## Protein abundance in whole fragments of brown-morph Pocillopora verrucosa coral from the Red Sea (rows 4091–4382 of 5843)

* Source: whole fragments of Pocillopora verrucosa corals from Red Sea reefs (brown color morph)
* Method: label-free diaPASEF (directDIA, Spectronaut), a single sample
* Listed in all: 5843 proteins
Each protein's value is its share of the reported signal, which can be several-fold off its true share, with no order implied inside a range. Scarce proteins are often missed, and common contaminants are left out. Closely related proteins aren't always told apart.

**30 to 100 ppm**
Gene or accession	Name
Pver_g10012.t1	Protein kinase C and casein kinase substrate in neurons protein 1 (Syndapin-1)
Pver_g10024.t1	1,25-dihydroxyvitamin D(3) 24-hydroxylase, mitochondrial (24-OHase) (Vitamin D(3) 24-hydroxylase) (EC 1.14.15.16) (Cytochrome P450 24A1) (Cytochrome P450-CC24)
Pver_g10145.t1	Ribonuclease H1 (RNase H1) (EC 3.1.26.4) (Ribonuclease H type II)
Pver_g10222.t1	Transmembrane emp24 domain-containing protein 1 (p24 family protein gamma-1) (p24gamma1)
Pver_g10297.t1	
Pver_g10315.t1	Tolloid-like protein 2 (EC 3.4.24.-)
Pver_g10474.t1	Uncharacterized protein C05D11.1
Pver_g10480.t1	Protein LZIC (Leucine zipper and CTNNBIP1 domain-containing protein) (Leucine zipper and ICAT homologous domain-containing protein)
Pver_g10485.t1	Endothelin-converting enzyme 2 (ECE-2) (EC 3.4.24.71)
Pver_g10542.t1	Uncharacterized protein
Pver_g10814.t1	Uncharacterized skeletal organic matrix protein 5 (Uncharacterized SOMP-5)
Pver_g10869.t2	Hydroxyacid-oxoacid transhydrogenase, mitochondrial (HOT) (EC 1.1.99.24) (Alcohol dehydrogenase iron-containing protein 1) (ADHFe1)
Pver_g11030.t2	Nuclear protein localization protein 4 homolog
Pver_g11130.t1	Uncharacterized protein
Pver_g11139.t1	
Pver_g11144.t1	
Pver_g11549.t1	Acid phosphatase type 7 (EC 3.1.3.2) (Purple acid phosphatase long form)
Pver_g1160.t1	Bystin
Pver_g11602.t1	Signal recognition particle subunit SRP68 (SRP68) (Signal recognition particle 68 kDa protein)
Pver_g11773.t1	Electroneutral sodium bicarbonate exchanger 1 (Electroneutral Na(+)-driven Cl-HCO3 exchanger) (Solute carrier family 4 member 8) (k-NBC3)
Pver_g11816.t2	Transmembrane protease serine 6 (EC 3.4.21.-) (Matriptase-2)
Pver_g11848.t1	E3 ubiquitin-protein ligase TRIM71 (EC 2.3.2.27) (Protein lin-41 homolog) (RING-type E3 ubiquitin transferase TRIM71) (Tripartite motif-containing protein 71)
Pver_g11875.t1	Uncharacterized protein
Pver_g12319.t1	Melanotransferrin (Melanoma-associated antigen p97) (CD antigen CD228)
Pver_g12439.t2	28S ribosomal protein S7, mitochondrial (MRP-S7) (S7mt)
Pver_g12446.t1	Heat shock 70 kDa protein 12A
Pver_g125.t1	Ribosome biogenesis regulatory protein homolog
Pver_g12587.t1	Cilia- and flagella-associated protein 44 (WD repeat-containing protein 52)
Pver_g12628.t1	Universal stress protein A-like protein
Pver_g127.t1	Thiopurine S-methyltransferase (EC 2.1.1.67) (Thiopurine methyltransferase)
Pver_g1294.t1	Uncharacterized protein C3B8.8
Pver_g13046.t1	Exosome complex component RRP4 (Exosome component 2) (Ribosomal RNA-processing protein 4)
Pver_g13195.t1	Malate dehydrogenase (EC 1.1.1.37)
Pver_g13358.t1	CTCK domain-containing protein
Pver_g13401.t1	Alpha-N-acetylgalactosaminidase (EC 3.2.1.49) (Alpha-galactosidase B)
Pver_g1347.t1	Tetratricopeptide repeat protein 25 (TPR repeat protein 25)
Pver_g13550.t1	
Pver_g13583.t1	Ficolin-1 (Collagen/fibrinogen domain-containing protein 1) (Ficolin-A) (Ficolin-alpha) (M-ficolin)
Pver_g13584.t1	DNA-(apurinic or apyrimidinic site) lyase (EC 3.1.-.-) (EC 4.2.99.18) (APEX nuclease) (APEN) (Apurinic-apyrimidinic endonuclease 1) (AP endonuclease 1) (zAP1)
Pver_g13663.t1	Restin homolog (Cytoplasmic linker protein 190) (Microtubule-binding protein 190) (d-CLIP-190)
Pver_g13696.t1	
Pver_g13793.t1	PIH1 domain-containing protein 2
Pver_g138.t1	Dual specificity mitogen-activated protein kinase kinase 6 (MAP kinase kinase 6) (MAPKK 6) (EC 2.7.12.2) (Mitogen-activated protein kinase kinase 3) (zMKK3)
Pver_g13925.t1	WD40 repeat-containing protein SMU1 (Smu-1 suppressor of mec-8 and unc-52 protein homolog)
Pver_g1405.t1	Kinesin-like protein KIF2A
Pver_g14120.t1	
Pver_g14271.t1	CASPASE_P20 domain-containing protein
Pver_g14272.t1	
Pver_g14287.t1	Hydroxymethylglutaryl-CoA synthase, cytoplasmic (HMG-CoA synthase) (EC 2.3.3.10) (3-hydroxy-3-methylglutaryl coenzyme A synthase)
Pver_g14370.t1	c-Myc-binding protein-like
Pver_g14423.t1	Fibroblast growth factor receptor 2 (FGFR-2) (EC 2.7.10.1) (Keratinocyte growth factor receptor) (KGFR) (CD antigen CD332)
Pver_g14473.t2	Cilia- and flagella-associated protein 58
Pver_g14716.t1	Pre-mRNA-splicing factor 18 (PRP18 homolog)
Pver_g14781.t1	Dynein heavy chain 6, axonemal (Axonemal beta dynein heavy chain 6) (Ciliary dynein heavy chain 6)
Pver_g14947.t2	
Pver_g1499.t1	Potassium voltage-gated channel subfamily F member 1 (Voltage-gated potassium channel subunit Kv5.1) (kH1)
Pver_g15120.t1	Radial spoke head protein 9 homolog
Pver_g15200.t2	Apolipophorins
Pver_g15260.t1	Zinc metalloproteinase nas-15 (EC 3.4.24.-) (Nematode astacin 15)
Pver_g15336.t1	
Pver_g15341.t1	
Pver_g15506.t1	
Pver_g15590.t1	Sacsin (DnaJ homolog subfamily C member 29) (DNAJC29)
Pver_g15640.t1	Microtubule-associated tumor suppressor 1 homolog (Mitochondrial tumor suppressor 1 homolog)
Pver_g16040.t1	
Pver_g16239.t2	Glycine receptor subunit alphaZ1
Pver_g16244.t1	Uncharacterized protein
Pver_g16454.t1	Uridine-cytidine kinase 2 (UCK 2) (EC 2.7.1.48) (Cytidine monophosphokinase 2) (Testis-specific protein TSA903) (Uridine monophosphokinase 2)
Pver_g16799.t1	Ubiquitin-like-conjugating enzyme ATG3 (EC 2.3.2.-) (Autophagy-related protein 3) (APG3-like)
Pver_g17091.t1	Furin (EC 3.4.21.75) (Dibasic-processing enzyme) (Paired basic amino acid residue-cleaving enzyme) (PACE) (Prohormone convertase 3)
Pver_g17410.t1	REST corepressor 3
Pver_g1793.t1	Exocyst complex component 7 (Exocyst complex component Exo70) (rExo70)
Pver_g18103.t1	SH2 domain-containing protein
Pver_g18214.t1	Hepatocyte nuclear factor 1-beta (HNF-1-beta) (HNF-1B) (Transcription factor 2) (TCF-2)
Pver_g18274.t1	Repetitive proline-rich cell wall protein 2
Pver_g18286.t2	
Pver_g18332.t1	Inhibin beta B chain (Activin beta-B chain)
Pver_g18543.t2	Low-density lipoprotein receptor-related protein 6 (LRP-6)
Pver_g1862.t1	Aldo-keto reductase family 1 member A1-A (Alcohol dehydrogenase
Pver_g19131.t1	Xyloside xylosyltransferase 1 (EC 2.4.2.n3) (UDP-xylose:alpha-xyloside alpha-1,3-xylosyltransferase)
Pver_g19349.t1	Transcription elongation factor SPT6 (Protein pandora)
Pver_g19359.t1	Uncharacterized protein
Pver_g19393.t2	Fibropellin-3 (Epidermal growth factor-related protein 3) (Fibropellin III) (Fibropellin-c) (SpEGF III)
Pver_g19595.t1	Contactin-6 (Neural recognition molecule NB-3) (hNB-3)
Pver_g19623.t2	Coagulation factor V (Activated protein C cofactor)
Pver_g19853.t1	UPF0235 protein C15orf40 homolog
Pver_g1996.t2	Glutathione peroxidase (GPX) (EC 1.11.1.9)
Pver_g20732.t1	
Pver_g2097.t1	Pancreatic secretory granule membrane major glycoprotein GP2 (Pancreatic zymogen granule membrane protein GP-2)
Pver_g2135.t1	Heat shock 70 kDa protein 12A
Pver_g22951.t1	Sushi domain-containing protein 2
Pver_g23110.t1	Far upstream element-binding protein 1
Pver_g23554.t1	
Pver_g2397.t1	ATP-dependent RNA helicase DDX18 (EC 3.6.4.13) (DEAD box protein 18)
Pver_g2404.t1	39S ribosomal protein L19, mitochondrial (L19mt) (MRP-L19)
Pver_g25098.t1	tRNA (guanine-N(1)-)-methyltransferase (EC 2.1.1.228) (M1G-methyltransferase) (tRNA
Pver_g2516.t1	Uncharacterized protein
Pver_g2538.t1	Zinc metalloproteinase nas-13 (EC 3.4.24.-) (Nematode astacin 13)
Pver_g25429.t1	Glyceraldehyde-3-phosphate dehydrogenase, chromosomal (GAPDH) (EC 1.2.1.12) (NAD-dependent glyceraldehyde-3-phosphate dehydrogenase)
Pver_g25633.t1	26S proteasome non-ATPase regulatory subunit 12 (26S proteasome regulatory subunit RPN5)
Pver_g25695.t1	Uncharacterized protein
Pver_g25792.t1	Cullin-5 (CUL-5) (Vasopressin-activated calcium-mobilizing receptor 1) (VACM-1)
Pver_g25834.t1	MICOS complex subunit mic25-a (Coiled-coil-helix-coiled-coil-helix domain-containing protein 6A)
Pver_g25859.t1	FRAS1-related extracellular matrix protein 2 (ECM3 homolog)
Pver_g26015.t1	EH domain-binding protein 1-like protein 1 (Tangerin)
Pver_g26026.t1	Uncharacterized protein
Pver_g26092.t1	Hemicentin-1 (Fibulin-6) (FIBL-6)
Pver_g26211.t1	Putative methyltransferase NSUN7 (EC 2.1.1.-) (NOL1/NOP2/Sun domain family member 7)
Pver_g26214.t1	Neuropilin-2 (Vascular endothelial cell growth factor 165 receptor 2)
Pver_g26465.t1	Spindle and kinetochore-associated protein 1
Pver_g26630.t2	
Pver_g2802.t1	Mitochondrial dicarboxylate carrier (Solute carrier family 25 member 10)
Pver_g2811.t2	tRNA (uracil-5-)-methyltransferase homolog A (EC 2.1.1.-) (HpaII tiny fragments locus 9c protein)
Pver_g2812.t1	Inactive peptidyl-prolyl cis-trans isomerase FKBP6 (Inactive PPIase FKBP6) (36 kDa FK506-binding protein) (FK506-binding protein 6) (Immunophilin FKBP36)
Pver_g2930.t1	EF-hand calcium-binding domain-containing protein 14
Pver_g2950.t1	Mediator of DNA damage checkpoint protein 1
Pver_g2953.t1	Tyrosinase (EC 1.14.18.1) (Monophenol monooxygenase)
Pver_g3250.t1	Aminomethyltransferase, mitochondrial (EC 2.1.2.10) (Glycine cleavage system T protein) (GCVT)
Pver_g348.t1	Golgi-associated plant pathogenesis-related protein 1 (GAPR-1) (Golgi-associated PR-1 protein) (Glioma pathogenesis-related protein 2) (GliPR 2)
Pver_g3500.t1	Actin-related protein 5
Pver_g3516.t1	
Pver_g3649.t1	cGMP-inhibited 3',5'-cyclic phosphodiesterase B (EC 3.1.4.17) (CGIPDE1) (CGIP1) (Cyclic GMP-inhibited phosphodiesterase B) (CGI-PDE B)
Pver_g4187.t2	Glutamyl aminopeptidase (EAP) (EC 3.4.11.7) (Aminopeptidase A) (AP-A) (CD antigen CD249)
Pver_g4372.t1	Tyrosine kinase receptor Cad96Ca (EC 2.7.10.1) (Cadherin-96Ca) (Tyrosine kinase receptor HD-14)
Pver_g4495.t1	Chymotrypsin-like elastase family member 3B (EC 3.4.21.70) (Elastase IIIB) (Elastase-3B) (Protease E)
Pver_g4497.t2	Chymotrypsin-like elastase family member 3B (EC 3.4.21.70) (Elastase IIIB) (Elastase-3B) (Protease E)
Pver_g4607.t2	Proto-oncogene tyrosine-protein kinase receptor Ret (EC 2.7.10.1)
Pver_g4619.t1	
Pver_g4709.t1	
Pver_g4811.t2	
Pver_g5114.t1	Uncharacterized protein
Pver_g5162.t1	Ran-specific GTPase-activating protein (HpaII tiny fragments locus 9a protein) (Ran-binding protein 1) (RANBP1)
Pver_g5357.t1	ATP-binding cassette sub-family F member 1
Pver_g5433.t1	Carboxypeptidase D (EC 3.4.17.22) (CPD-2) (Metallocarboxypeptidase D)
Pver_g5481.t1	Tensin-4
Pver_g5496.t1	Protein RER1
Pver_g5568.t1	Basic leucine zipper and W2 domain-containing protein 2
Pver_g5649.t1	Tetratricopeptide repeat protein 38 (TPR repeat protein 38)
Pver_g5680.t1	ATP-dependent RNA helicase DBP2 (EC 3.6.4.13)
Pver_g5751.t1	Tetratricopeptide repeat protein 28
Pver_g5771.t1	
Pver_g5820.t1	Centrosomal protein kizuna (Polo-like kinase 1 substrate 1)
Pver_g595.t1	Peptidase M20 domain-containing protein 2 (Aminoacylase-1-like protein 2)
Pver_g5977.t1	
Pver_g6153.t1	Serine--pyruvate aminotransferase, mitochondrial (SPT) (EC 2.6.1.51) (Alanine--glyoxylate aminotransferase) (AGT) (EC 2.6.1.44)
Pver_g6225.t1	NADPH:adrenodoxin oxidoreductase, mitochondrial (AR) (Adrenodoxin reductase) (EC 1.18.1.6) (Ferredoxin--NADP(+) reductase) (Ferredoxin reductase)
Pver_g6316.t1	Nicastrin
Pver_g6339.t1	Dual specificity mitogen-activated protein kinase kinase 2 (MAP kinase kinase 2) (MAPKK 2) (EC 2.7.12.2) (MAPK-ERK kinase 2)
Pver_g6341.t1	Polycystic kidney disease protein 1-like 2 (PC1-like 2 protein) (Polycystin-1L2)
Pver_g6456.t1	CBM2 domain-containing protein
Pver_g6488.t1	Inactive phospholipase C-like protein 2 (PLC-L(2)) (PLC-L2) (Phospholipase C-L2) (Phospholipase C-epsilon-2) (PLC-epsilon-2)
Pver_g6513.t1	Eukaryotic translation initiation factor 3 subunit L (eIF3l)
Pver_g6539.t1	Pituitary tumor-transforming gene 1 protein-interacting protein (Pituitary tumor-transforming gene protein-binding factor) (PBF) (PTTG-binding factor)
Pver_g6637.t1	Zinc finger CCCH domain-containing protein 11A
Pver_g675.t1	Uncharacterized protein
Pver_g6810.t1	Uncharacterized protein
Pver_g6905.t1	Exocyst complex component 8
Pver_g707.t1	Glutathionyl-hydroquinone reductase YqjG (GS-HQR) (EC 1.8.5.7)
Pver_g7104.t1	Breast cancer anti-estrogen resistance protein 1 (CRK-associated substrate) (Cas scaffolding protein family member 1) (p130cas)
Pver_g7306.t1	Diacylglycerol kinase beta (DAG kinase beta) (EC 2.7.1.107) (90 kDa diacylglycerol kinase) (Diglyceride kinase beta) (DGK-beta)
Pver_g7490.t2	Laccase domain-containing protein 1
Pver_g7498.t1	Aryl hydrocarbon receptor (Ah receptor) (AhR)
Pver_g7534.t1	Bromodomain adjacent to zinc finger domain protein 1A (Cbp146)
Pver_g7729.t2	Uncharacterized protein
Pver_g7858.t1	Receptor expression-enhancing protein 2
Pver_g7875.t1	Uncharacterized protein
Pver_g8071.t1	GTP-binding protein A
Pver_g8117.t1	PH domain-containing protein
Pver_g8199.t1	Alpha-1B adrenergic receptor
Pver_g8293.t1	
Pver_g8483.t2	Anoctamin-4 (Transmembrane protein 16D)
Pver_g8512.t1	Guanylate-binding protein 6 (GTP-binding protein 6) (GBP-6) (Guanine nucleotide-binding protein 6)
Pver_g8641.t1	
Pver_g8661.t1	Torsin-1A (Dystonia 1 protein) (Torsin ATPase 1) (EC 3.6.4.-) (Torsin family 1 member A)
Pver_g8899.t2	Tripartite motif-containing protein 45
Pver_g9043.t1	Pre-mRNA cleavage complex 2 protein Pcf11 (Pre-mRNA cleavage complex II protein Pcf11)
Pver_g9141.t1	Enoyl-CoA hydratase domain-containing protein 3, mitochondrial
Pver_g9268.t1	CTD small phosphatase-like protein 2 (CTDSP-like 2) (EC 3.1.3.-)
Pver_g9283.t1	
Pver_g9620.t1	Lysyl oxidase homolog 2 (EC 1.4.3.13) (Lysyl oxidase-like protein 2)
Pver_g9832.t1	Down syndrome cell adhesion molecule homolog
Pver_g9857.t1.1.5de5ca5b	Tyrosine-protein phosphatase non-receptor type 4 (EC 3.1.3.48) (Testis-enriched protein tyrosine phosphatase)
Pver_g9882.t1	Inhibin beta B chain (Activin beta-B chain)
Pver_g9950.t1	L-sulfolactate dehydrogenase (EC 1.1.1.337) ((R)-2-hydroxyacid dehydrogenase) ((R)-sulfolactate dehydrogenase) (L-2-hydroxycarboxylate dehydrogenase (NAD(+)))
Pver_novel_model_112_5de57afd	Leucine-rich repeat-containing protein 40
Pver_novel_model_259_5de57afd	Sjoegren syndrome nuclear autoantigen 1 homolog
Pver_novel_model_477_5de57afd	CD151 antigen (Platelet-endothelial tetraspan antigen 3) (PETA-3) (CD antigen CD151)

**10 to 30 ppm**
Gene or accession	Protein
Pver_g10218.t1	Set1/Ash2 histone methyltransferase complex subunit ASH2 (ASH2-like protein)
Pver_g10270.t1	Prolow-density lipoprotein receptor-related protein 1 (LRP-1) (Alpha-2-macroglobulin receptor) (A2MR) (Apolipoprotein E receptor) (APOER) (CD antigen CD91)
Pver_g10291.t1	Serine/threonine-protein phosphatase 4 regulatory subunit 2
Pver_g10401.t1	Follistatin-related protein 1 (Follistatin-like protein 1)
Pver_g10597.t1	Uncharacterized protein
Pver_g10695.t1	Eukaryotic translation initiation factor 4 gamma 1 (eIF-4-gamma 1) (eIF-4G 1) (eIF-4G1)
Pver_g10697.t1	Ack-related non-receptor tyrosine kinase (EC 2.7.10.2) (EC 2.7.11.1) (Ras-regulating kinase ark-1)
Pver_g10817.t1	Serine/threonine-protein kinase Nek9 (xNek9) (EC 2.7.11.1) (Nercc1 kinase) (Never in mitosis A-related kinase 9) (NimA-related protein kinase 9)
Pver_g11046.t1	Protein-methionine sulfoxide oxidase mical2b (EC 1.14.13.225) (Molecule interacting with CasL protein 2B) (MICAL-2)
Pver_g11066.t1	Uncharacterized protein L662
Pver_g11176.t1	Xylosyltransferase oxt (EC 2.4.2.26) (Imaginal disk type I) (Peptide O-xylosyltransferase)
Pver_g1168.t1	TOG array regulator of axonemal microtubules protein 1 (Crescerin-1) (Protein FAM179B)
Pver_g11718.t1	Uncharacterized protein
Pver_g11752.t1	ADP-ribosylation factor-like protein 1
Pver_g11836.t2	BTB/POZ domain-containing protein KCTD6
Pver_g12121.t1	Uncharacterized protein
Pver_g12285.t1	Protein transport protein Sec24D (SEC24-related protein D)
Pver_g12614.t1	Halomucin
Pver_g12694.t1	Small nuclear ribonucleoprotein E (snRNP-E) (Sm protein E) (Sm-E) (SmE)
Pver_g12831.t1	Disabled homolog 1
Pver_g12859.t3	Spindle assembly checkpoint component MAD1 (Mitotic arrest deficient protein 1)
Pver_g13139.t1	Hephaestin-like protein (EC 1.-.-.-)
Pver_g13975.t2	
Pver_g14177.t2	
Pver_g14244.t1	SAGA-associated factor 29 (Coiled-coil domain-containing protein 101) (SAGA complex-associated factor 29)
Pver_g14275.t1	SWI/SNF-related matrix-associated actin-dependent regulator of chromatin subfamily E member 1 (BRG1-associated factor 57) (BAF57)
Pver_g14494.t1	Disintegrin and metalloproteinase domain-containing protein 9
Pver_g14522.t2	Hemicentin-2
Pver_g15268.t1	Zinc finger protein 888
Pver_g15430.t1	Prolyl 4-hydroxylase subunit alpha-2 (4-PH alpha-2) (EC 1.14.11.2) (Procollagen-proline,2-oxoglutarate-4-dioxygenase subunit alpha-2)
Pver_g15885.t2	Kelch-like protein diablo
Pver_g15993.t2	
Pver_g16206.t1	
Pver_g16494.t1	TBCC domain-containing protein 1
Pver_g16499.t1	Sesquipedalian-1 (Ses1) (27 kDa inositol polyphosphate phosphatase-interacting protein A) (IPIP27A) (PH domain-containing endocytic trafficking adaptor 1)
Pver_g16740.t1	Phosphoethanolamine N-methyltransferase (EC 2.1.1.103)
Pver_g16751.t1	Probable serine/threonine-protein kinase DDB_G0267514 (EC 2.7.11.1)
Pver_g16776.t1	CUB and sushi domain-containing protein 3 (CUB and sushi multiple domains protein 3)
Pver_g16822.t1	Regulator of G-protein signaling loco (RGS) (Locomotion defects protein) (Loco)
Pver_g17104.t1	Fibrillin-1 (MP340)
Pver_g17120.t2	
Pver_g17212.t1	EGF-like repeat and discoidin I-like domain-containing protein 3 (Developmentally-regulated endothelial cell locus 1 protein) (Integrin-binding protein DEL1)
Pver_g1754.t1	F-BAR domain only protein 2
Pver_g17549.t1	Sushi, von Willebrand factor type A, EGF and pentraxin domain-containing protein 1 (Polydom)
Pver_g17606.t2	Glutamate receptor ionotropic, kainate 1 (GluK1) (Excitatory amino acid receptor 3) (EAA3) (Glutamate receptor 5) (GluR-5) (GluR5)
Pver_g183.t1	Tektin-1
Pver_g18311.t1	
Pver_g1837.t1	RIMS-binding protein 2 (RIM-BP2)
Pver_g18570.t1	Deleted in malignant brain tumors 1 protein (Hensin)
Pver_g18649.t1	
Pver_g19246.t1	Insulin receptor (IR) (EC 2.7.10.1) (XTK-1b) (Xe-InsR)
Pver_g20096.t1	
Pver_g20821.t2	Golgi apparatus protein 1 (E-selectin ligand 1) (ESL-1) (Golgi sialoglycoprotein MG-160) (Latent TGF-beta complexed protein 1) (LTCP-1)
Pver_g2141.t1	Uncharacterized protein
Pver_g21963.t1	Roundabout homolog 4 (Magic roundabout)
Pver_g22891.t1	Sperm-associated antigen 17 (Projection protein PF6 homolog)
Pver_g22918.t2	Dual serine/threonine and tyrosine protein kinase (EC 2.7.12.1) (Dusty protein kinase) (Dusty PK) (Receptor-interacting serine/threonine-protein kinase 5)
Pver_g23066.t1	Rab-like protein 6 (GTP-binding protein Parf) (Rab-like protein 1) (RBEL1)
Pver_g23244.t1	Desert hedgehog protein B (Desert hedgehog protein 2) (DHH-2) (Hedgehog protein 4) (X-HH4)
Pver_g23418.t1	G-protein-signaling modulator 2 (Mosaic protein LGN)
Pver_g2411.t1	Uncharacterized protein
Pver_g2537.t1	Fibropellin-1 (Epidermal growth factor-related protein 1) (Fibropellin-I) (SpEGF I) (UEGF-1)
Pver_g25826.t1	Cysteine-rich with EGF-like domain protein 2-A
Pver_g25954.t1	Sodium/glucose cotransporter 4 (Na(+)/glucose cotransporter 4) (mSGLT4) (Solute carrier family 5 member 9)
Pver_g25978.t1	
Pver_g26588.t1	Methionine adenosyltransferase 2 subunit beta (Methionine adenosyltransferase II beta) (MAT II beta)
Pver_g2847.t1	NPC intracellular cholesterol transporter 1 (Niemann-Pick C1 protein)
Pver_g2977.t1	Adhesive plaque matrix protein (Foot protein 1) (MGFP-1) (MGFP1)
Pver_g2986.t1	RxLR effector protein Htp1 (Host targeting protein 1)
Pver_g3048.t2	Protein flightless-1 homolog
Pver_g3616.t1	Low density lipoprotein receptor adapter protein 1 (Autosomal recessive hypercholesterolemia protein)
Pver_g3696.t1	Uncharacterized protein
Pver_g3747.t1	
Pver_g4002.t1	Sorting nexin-4
Pver_g4103.t1	Tenascin-R (TN-R) (Janusin) (Restrictin)
Pver_g4142.t1	Serine/threonine-protein kinase WNK1 (EC 2.7.11.1)
Pver_g4379.t1	Neuroendocrine convertase 1 (NEC 1) (EC 3.4.21.93) (Prohormone convertase 1) (Proprotein convertase 1) (PC1)
Pver_g4385.t1	
Pver_g4645.t1	Vacuole membrane protein 1 (Transmembrane protein 49)
Pver_g547.t1	Uncharacterized protein
Pver_g5619.t1	Nuclear pore complex protein Nup107 (107 kDa nucleoporin) (Nucleoporin Nup107)
Pver_g5711.t1	Syntaxin-binding protein 4 (Syntaxin 4-interacting protein) (STX4-interacting protein) (Synip)
Pver_g5902.t1	Mitochondrial ubiquitin ligase activator of nfkb 1 (EC 2.3.2.27) (E3 ubiquitin-protein ligase mul1) (RING-type E3 ubiquitin transferase nfkb 1)
Pver_g6314.t1	
Pver_g650.t1	Mitochondrial inner membrane protease ATP23 homolog (EC 3.4.24.-)
Pver_g6596.t2	Deleted in malignant brain tumors 1 protein (Glycoprotein 340) (Gp-340) (Hensin) (Salivary agglutinin) (SAG) (Surfactant pulmonary-associated D-binding protein)
Pver_g6649.t1	Extracellular calcium-sensing receptor (CaSR) (Parathyroid cell calcium-sensing receptor) (BoPCaR1) (PCaR1)
Pver_g6829.t2	Cytoplasmic FMR1-interacting protein 1 (Specifically Rac1-associated protein 1) (Sra-1) (p140sra-1)
Pver_g697.t1	Protein BUD31 homolog (Protein G10 homolog)
Pver_g7043.t2	Quinone oxidoreductase-like protein 1 (EC 1.-.-.-) (Protein 4P11) (Quinone oxidoreductase homolog 1) (QOH-1) (Zeta-crystallin homolog)
Pver_g7184.t1	40S ribosomal protein S8
Pver_g7209.t1	Cystathionine gamma-synthase (CGS) (EC 2.5.1.48) (O-succinylhomoserine (thiol)-lyase)
Pver_g7439.t1	GPALPP motifs-containing protein 1
Pver_g7700.t1	Ancient ubiquitous protein 1
Pver_g7768.t1	Integrin beta-3 (Platelet membrane glycoprotein IIIa) (GPIIIa)
Pver_g8015.t1	Vacuolar protein sorting-associated protein 72 homolog (Transcription factor-like 1)
Pver_g8037.t1	Lactase-phlorizin hydrolase (Lactase-glycosylceramidase)
Pver_g8247.t1	
Pver_g8266.t1	Dynactin subunit 4 (Dyn4) (Dynactin subunit p62)
Pver_g8448.t1	Uncharacterized protein
Pver_g8635.t1	Adenylate cyclase CyaB
Pver_g8751.t2	Centrosomal protein of 112 kDa (Cep112) (Coiled-coil domain-containing protein 46)
Pver_g9097.t2	Leucine-rich repeat-containing protein 57
Pver_g9162.t1	Peroxidasin homolog (EC 1.11.1.7) (Melanoma-associated antigen MG50) (Vascular peroxidase 1) (p53-responsive gene 2 protein)
Pver_g9958.t1	